**B3KM58 glutaminase in Homo sapiens**

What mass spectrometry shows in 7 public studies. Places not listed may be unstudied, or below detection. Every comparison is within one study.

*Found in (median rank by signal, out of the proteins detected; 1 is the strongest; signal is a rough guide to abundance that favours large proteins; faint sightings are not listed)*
• Caki-1 cells	rank 400 of 1200 (1 study)
• podocytes	rank 1000 of 2900 (1 study)
• coronary artery smooth muscle cells	rank 1600 of 3600 (2 studies, 1600 to 1700)
• GAMG cells	rank 3000 of 7400 (1 study)
• HaCaT cells	rank 3300 of 8400 (1 study)
• RKO cells	rank 3300 of 7400 (1 study)
• U-87 MG cells	rank 3800 of 7400 (1 study)
• THP-1 cells	rank 3400 of 4800 (1 study)
• MCF7 cells	rank 5200 of 8300 (1 study)

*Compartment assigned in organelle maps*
• mitochondrion	HEK293 cells